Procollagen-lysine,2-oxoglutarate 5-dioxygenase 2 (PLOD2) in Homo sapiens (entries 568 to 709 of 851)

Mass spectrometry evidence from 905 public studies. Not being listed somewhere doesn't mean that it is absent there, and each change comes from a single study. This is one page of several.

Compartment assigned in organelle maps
endoplasmic reticulum; MRC-5 cells, fibroblasts, HFFF2 cells, U2OS cells, liver, HEK293 cells, SGBS adipocytes, A549 cells

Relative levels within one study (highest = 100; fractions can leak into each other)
thyroid cancer cells 100, kidney cancer cell lines 90, pleura cancer cell lines 53, central nervous system cancer cell lines 38, down to autonomic ganglia cancer cell lines 4
BT-549 cells 100, HCC1937 cells 90, HCC1569 cells 89, HCC70 cells 66, down to HCC1187 cells 33
MDA-MB-157 cells 100, SUM149PT cells 90, HCC38 cells 88, HCC1143 cells 66, down to CAL-51 cells 23
MDA-MB-231 cells 100, BT-549 cells 89, HCC1937 cells 81, MDA-MB-468 cells 65, down to HCC2157 cells 27
hepatic stellate cells 100, liver sinusoidal endothelial cells 15, hepatocytes 1
foreskin fibroblasts 100, induced pluripotent stem cells 25, embryoid bodies 22
induced pluripotent stem cells 100, HT-29 cells 78, RKO cells 7
foreskin fibroblasts 100, embryoid bodies 51, embryonic stem cells 28
foreskin fibroblasts 100, embryoid bodies 35, embryonic stem cells 28
Caki-2 cells 100, ECRF24 cells 62, A-498 cells 58, ACHN cells 9, down to Caki-1 cells 8
HCC1937 cells 100, T47D cells 67, MCF7 cells 49, MDA-MB-415 cells 30, down to BT-20 cells 5
KG-1a cells 100, HEL92.1.7 cells 76, ME-1 cells 76, SD-1 cells 52, down to THP-1 cells 34
RPMI-7951 cells 100, SH-4 cells 10, SK-MEL-1 cells 8, SK-MEL-3 cells 8, down to G-361 cells 4
SEM cells 100, CCRF-SB cells 35, CCRF-CEM cells 28, MOLT-16 cells 21, down to TALL-104 cells 11
KYSE-270 cells 100, SU.86.86 cells 47, COR-L24 cells 16, TT cells 5
PNT2 cells membranes 100, Caco-2 cells membranes 40
HFE cells 100, MKN cells 15
HUVEC 100, iPSC-derived endothelial cells 29, induced pluripotent stem cells 4
fractions of trophectoderm stem cells: whole 100, nanovesicles 99, extracellular vesicles 44
CAL-33 cells 100, HEK293T cells 46, SK-N-AS cells 17
adipocytes 100, white adipose tissue 74, stromal vascular fraction 24
RPE1 cells 100, U2OS cells 42, HEK293T cells 15, HCT116 cells 5
SNU-387 cells 100, PH5CH hepatocytes 97, Huh7 cells 43, HLE cells 40, down to PLC/PRF/5 cells 1
NCI-H1975 cells 100, NCI-H2030 cells 69, BLM cells 54, LPS141 cells 41, down to SK-MEL-147 cells 12
cancer-associated fibroblasts culture medium 100, lung cancer cell lines culture medium 81, pancreatic cancer cell lines culture medium 43, colorectal cancer cell lines culture medium 42
PANC-1 cells 100, SW1990 cells 43, HPAC cells 7
GAMG cells 100, A549 cells 90, HepG2 cells 69, U2OS cells 34, down to Jurkat cells 1
SNU-387 cells 100, PH5CH cells 98, PH5CH-LTm cells 89, PH5CM-LTb1 cells 77, down to PLC/PRF/5 cells 1
NCI-H1437 cells culture medium 100, NCI-H1975 cells culture medium 54, NCI-H23 cells culture medium 7
GIN31 cells 100, astrocytes 67, GIN8 cells 49, GIN28 cells 49
PANC-1 cells 100, PANC-1 and stellate cell co-culture 96, pancreatic stellate cells 11
K562 cells 100, MOLM-16 cells 59
MCF10A cells 100, BT-549 cells 57, MDA-MB-231 cells 13
fractions of HEK293T cells: REEP5-positive ER membrane vesicles 100, microsomes 21, whole 7
fractions of HEK293T cells: SEC61b-positive ER membrane vesicles 100, microsomes 24, whole 9
fractions of MDA-MB-231 cells: motile vesicles 100, large extracellular vesicles 35, blebbisomes 27, small extracellular vesicles 18

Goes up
human 22Rv1 prostate cancer cells; long-term zinc treatment vs untreated: 2.6x (n=3)
BRAF-inhibitor-resistant human A375R melanoma cells selected with PLX4032 vs human A375 melanoma cells; BRAF-inhibitor-resistant A375R vs parental A375, both DMSO-treated: 1.9x (n=4)
human A549 lung epithelial cells carrying an ISG15-promoter Renilla reporter (AIR cells); IFN-beta deltaS13 10x vs mock: 1.6x (n=3)
extracellular vesicles released by primary human brain microvascular endothelial cells grown in culture; 50 µM morphine (24 h) vs untreated: 2.6x (n=3)
extracellular vesicles released by primary human brain microvascular endothelial cells grown in culture; 100 µM morphine (24 h) vs untreated: 2.6x (n=3)
surgically resected breast tissue from patients with triple-negative breast cancer; triple-negative breast tumor vs matched adjacent non-tumor tissue: 3.6x (n=9)
human C3A hepatocellular carcinoma cells; 3D culture vs 2D culture: 12x (n=3)
human Caki-1 clear cell renal carcinoma cells; ERRα shRNA knockdown vs control shRNA: 1.9x (n=3)
colon tissue of patients with metastatic colorectal cancer; primary colorectal carcinoma vs normal adjacent mucosa: 3.9x (n=4)
colon tissue from colorectal cancer patients; colorectal cancer tumor vs adjacent normal tissue: 3.3x (n=45)
differentiated epithelial cells of human colon organoids grown in vitro vs stem cells of human colon organoids grown in vitro; differentiated cells vs stem cells: 3.9x (n=3)
goblet cells of human colon organoids grown in vitro vs stem cells of human colon organoids grown in vitro; goblet cells vs stem cells: 1.9x (n=3)
colorectal carcinoma tissue vs colorectal adenoma tissue; colorectal cancer vs adenoma: 2.5x (n=30)
conditioned basal media from primary human coronary artery smooth muscle cells; L37AY40A mutant anastellin (30 µM, 24 h) vs untreated: 1.8x (n=3)
human neocortex-derived neuroepithelial stem cell cultures; 30 days of differentiation vs undifferentiated stem cells: 1.5x (n=3)
human neocortex-derived neuroepithelial stem cell cultures; 60 days of differentiation vs undifferentiated stem cells: 1.9x (n=3)
conditioned medium of human DiFi colorectal cancer cells; 3D bioreactor vs 2D plate culture, exomeres: quantified only in Exomere 3D (n=3)
embryoid bodies differentiated from human H9 embryonic stem cells vs human H9 embryonic stem cells; embryoid body differentiation vs undifferentiated stem cells: 1.8x (n=3)
microdissected parenchymal regions of pancreas from pancreatic ductal adenocarcinoma patients; neoplastic parenchyma vs histologically healthy acinar parenchyma: 2.7x (n=9)
human HAP1 cells; IFNα2a vs untreated, in USP18 knockout: quantified only in KO + IFN (n=3)
human Hap1 cells; chloroquine vs untreated: 2x (n=2)
human HCC827 lung adenocarcinoma cells; gefitinib-resistant HCC827/GR vs parental HCC827: 2x (n=3)
human HCCLM3 hepatocellular carcinoma cells; TGFB1 (10 ng/mL, 48 h) vs untreated: 3.2x (n=3)
human HEK293 cells; MRPS27 knockout vs wild type: 2x (n=4)
human HEK293 cells; MRPS31 knockout vs wild type: 1.6x (n=4)
human HEK293 cells; ATP5F1B knockout vs wild type: 2x (n=3)
human HEK293 cells; SDHA knockout vs control: 2x (n=3)
human HEK293T cells; chronic heat stress 39 °C for 4 days vs 37 °C, wild type: 1.6x (n=3)
human HEK293T cells; chronic heat stress 39 °C for 1 day vs 37 °C, Hsp90α knockout: 2.6x (n=3)
human HEK293T cells; chronic heat stress 39 °C for 4 days vs 37 °C, Hsp90α knockout: 1.6x (n=3)
human HEK293T cells; chronic heat stress 39 °C for 1 day vs 37 °C, Hsp90β knockout: 2.1x (n=3)
human HEK293T cells; cysteine-free medium vs complete medium (24 h): 1.8x (n=4)
human HEK293T cells; MG132 vs DMSO in cysteine-free medium: 2.2x (n=4)
human HEK293T cells; MLN4924 vs DMSO in cysteine-free medium: 1.8x (n=4)
differentiated human HepaRG hepatocyte-like cells; high-dose deoxynivalenol vs DMSO vehicle: 1.6x (n=4)
3D spheroids of primary human hepatocytes; serum-free substitute vs fetal bovine serum at seeding, 1 week culture: 2.9x (n=4)
3D spheroids of primary human hepatocytes; serum-free substitute vs fetal bovine serum at seeding, 2 weeks culture: 2x (n=4)
3D spheroids of primary human hepatocytes; serum-free substitute vs fetal bovine serum at seeding, 3 weeks culture: 2x (n=4)
human HepG2 cells; DFX (iron chelator) treatment vs untreated: 2.7x (n=3)
human HFFF-TERT fibroblasts, cell-surface glycoprotein enrichment; vaccinia virus infection (18 h) vs mock: 2.2x (n=2)
human HT-1080 fibrosarcoma cells; miR-940 overexpression vs control pre-miR transfection: 1.6x (n=4)
human HT-1080 fibrosarcoma cells; RSL3 vs vehicle (DMSO): 1.5x (n=3)
human HT29 colorectal cancer cells; PHD2 and GSTP1 double knockout vs control: 3.8x (n=3)
human hTERT RPE-1 retinal pigment epithelial cells; ionizing radiation-induced senescence vs proliferating cells: 4.8x (n=4)
NP-40-insoluble fraction of human IMR90 lung fibroblasts; replicative senescent vs proliferative: 2.1x (n=4)
NP-40-insoluble fraction of human IMR90 lung fibroblasts; replicative senescent vs proliferative, both ATP-supplemented: 2.2x (n=4)
NP-40-soluble fraction of human IMR90 lung fibroblasts; replicative senescent vs proliferative: 1.5x (n=4)
NP-40-soluble fraction of human IMR90 lung fibroblasts; replicative senescent vs proliferative, both ATP-supplemented: 1.5x (n=4)
total lysate of human IMR90 lung fibroblasts; replicative senescent vs proliferative: 1.5x (n=4)
proliferative early-passage human IMR90 lung fibroblasts; Inflachromene (5 days) vs untreated: 3x (n=3)
human IMR90 lung fibroblasts; replicative senescence vs proliferative cells: 1.5x (n=4)
human IMR90 lung fibroblasts; replicative senescence vs proliferative: 1.6x (n=4)
human IMR90 lung fibroblasts; replicative senescence vs proliferative, both treated with 8 uM Bortezomib for 4 h: 1.6x (n=4)
induced hepatocytes differentiated from human iPSCs in culture vs human induced pluripotent stem cells; induced hepatocytes vs iPSCs, both control: 2x (n=5)
H9 human embryonic stem cells differentiating into induced neurons by NGN2 induction; day 1 vs day 0 of neuronal differentiation: 2.4x (n=2)
H9 human embryonic stem cells differentiating into induced neurons by NGN2 induction; day 2 vs day 0 of neuronal differentiation: 2.4x (n=2)
H9 human embryonic stem cells differentiating into induced neurons by NGN2 induction; day 4 vs day 0 of neuronal differentiation: 2.2x (n=2)
H9 human embryonic stem cells differentiating into induced neurons by NGN2 induction; day 6 vs day 0 of neuronal differentiation: 2x (n=2); this study has 5 more such comparisons
human H9 embryonic stem cell-derived induced neurons at day 20 of differentiation; ATG12 knockout vs wild type: 1.3x (n=4)
human iPSC-derived endothelial cells vs human induced pluripotent stem cells; iPSC-derived endothelial cells (day 21) vs undifferentiated iPSCs: 5.8x (n=3)
human induced pluripotent stem cells differentiated into keratinocytes in culture; passage 0 vs day 17 of differentiation: 2.2x (n=5)
human KOLF2.1J iPSCs differentiated into neurons in culture; day 3 of neuronal differentiation vs undifferentiated iPSCs: 2x (n=5)
human NGN3-inducible iPSC-derived neurons (NGN3m line) differentiated in culture; day 1 vs day 0 of doxycycline-induced NGN3 differentiation: 12x (n=3)
human NGN3-inducible iPSC-derived neurons (NGN3m line) differentiated in culture; day 3 vs day 0 of doxycycline-induced NGN3 differentiation: 41x (n=3)
human NGN3-inducible iPSC-derived neurons (NGN3m line) differentiated in culture; day 5 vs day 0 of doxycycline-induced NGN3 differentiation: 26x (n=3)
human Ff-I01 iPSCs differentiated into hepatocyte-like cells in 2D culture; day 4 of differentiation vs day 0 iPSCs: 8.1x (n=2)
human Ff-I01 iPSCs differentiated into hepatocyte-like cells in 2D culture; day 7 of differentiation vs day 0 iPSCs: 5.4x (n=3)
human Ff-I01 iPSCs differentiated into hepatocyte-like cells in 2D culture; day 9 of differentiation vs day 0 iPSCs: 3.7x (n=3)
human Ff-I01 iPSCs differentiated into hepatocyte-like cells in 2D culture; day 11 of differentiation vs day 0 iPSCs: 4.1x (n=3); this study has 3 more such comparisons
human K029A melanoma cells; chronic BRAF-inhibitor resistant vs parental, both DMSO-treated: 1.3x (n=3)
human KGN granulosa tumor cells; 50 µM forskolin (24 h) vs ethanol solvent control: 1.9x (n=3)
iPSC-derived kidney organoids at day 20 of differentiation; hypoxia (1% O2, 48 h) vs normoxia at day 20: 1.7x (n=4)
culture medium of human kidney PDGFRβ+ mesenchymal cells; TGF-β1 (72 h) vs untreated: 1.3x (n=3)
culture medium of human kidney PDGFRβ+ mesenchymal cells; TGF-β1 (96 h) vs untreated: 1.4x (n=3)
liver tissue from patients with hepatocellular carcinoma; hepatocellular carcinoma tumor vs adjacent non-tumor tissue: 4.9x (n=124)
liver tissue of hepatocellular carcinoma patients; hepatocellular carcinoma tumor vs matched adjacent non-tumor tissue: 3.8x (n=8)
liver tissue of patients with metastatic colorectal cancer vs colon tissue of patients with metastatic colorectal cancer; liver metastasis vs normal adjacent colon mucosa: 4.8x (n=4)
immune cell-depleted cell pellets (tumor, hepatocyte and stromal cells) from liver tissue of patients with hepatocellular carcinoma; hepatocellular carcinoma tumor vs adjacent non-tumorous liver: 3.7x (n=29)
lung tissue of non-small cell lung cancer patients; lung tumor vs normal tumor-adjacent tissue: 4.2x (n=25)
membrane proteins from human lung adenocarcinoma cell lines; CL1-5 cell line vs CL1-0 cell line: quantified only in CL1-5 (n=3)
early-stage non-small cell lung cancer tumours; large cell carcinoma vs adenocarcinoma: 1.6x (n=22)
human LX-2 hepatic stellate cell line lysates; TGF-β1 vs untreated: 2x (n=6)
conditioned medium of human LX-2 hepatic stellate cell line; TGF-β1 vs untreated: 1.6x (n=4)
human MCF10A cells; TGF-β1 (10 days) vs untreated: 3.9x (n=2)
human MCF-7 breast cancer cells; FGF4 (24 h) vs control: 1.9x (n=3)
human MDA-MB-231 breast cancer cells; palbociclib (7 days) vs DMSO, in serum-containing medium: 3.4x (n=2)
human MDA-MB-231 breast cancer cells; palbociclib (7 days) vs DMSO, serum-free medium for the last 24 h: 3.1x (n=3)
human MDA-MB-231 breast cancer cells; Melbourne Medium vs conventional DMEM, both in 2D culture: 3.7x (n=4)
human MDA-MB-231 triple-negative breast cancer cells; radioresistant vs parental (radiosensitive): 1.8x (n=3)
human MEG-01 megakaryoblastic cells; wild-type FLI1 overexpression vs empty vector: 1.9x (n=4)
human MM.1S multiple myeloma cells; pomalidomide (24 h) vs DMSO: 2x (n=2)
human MM.1S multiple myeloma cells; YKL-06-102 (24 h) vs DMSO: 1.5x (n=2)
human NCI-H1975 lung carcinoma cells; TGF-beta (24 h) vs unstimulated: 1.7x (n=3)
human epithelial ovarian cancer cells; re-adherent cells vs spheroids: 1.3x (n=3)
human PANC-1 pancreatic cancer cells; PRLX-93936 (500 nM, 10 h) vs DMSO: 1.5x (n=3)
human PANC-1 pancreatic cancer cells; RMC-7977 (168 h) vs DMSO: 1.8x (n=3)
formalin-fixed paraffin-embedded pancreas tissue from people; pancreatic ductal adenocarcinoma vs normal: quantified only in ductal adenocarcinoma (n=9)
human ReNcell neural stem cells differentiated into neurons; day 18 vs day 0 of neuronal induction, 3D culture: 1.4x (n=2)
human RPE1 cells arrested in G1 with palbociclib; palbociclib 6 days vs 2 days: 2x (n=3)
human RPE1 cells arrested in G1 with palbociclib; palbociclib alone (enlarged) vs palbociclib plus Torin1 for 6 days: 2.6x (n=3)
human SK-HEP-1 hepatocellular carcinoma cells; 3D culture vs 2D culture: 3.3x (n=4)
full-thickness skin biopsies from leg wounds of healthy older adults; 2 days after wounding vs 1 day after wounding: 1.3x (n=14)
full-thickness skin biopsies from leg wounds of healthy older adults; 7 days after wounding vs 1 day after wounding: 1.4x (n=14)
human SW1222 colorectal cancer cells; hypoxia vs normoxia, both at pH 7.4: 9x (n=3)
human SW1222 colorectal cancer cells; hypoxia vs normoxia, both at pH 6.4: 7.1x (n=3)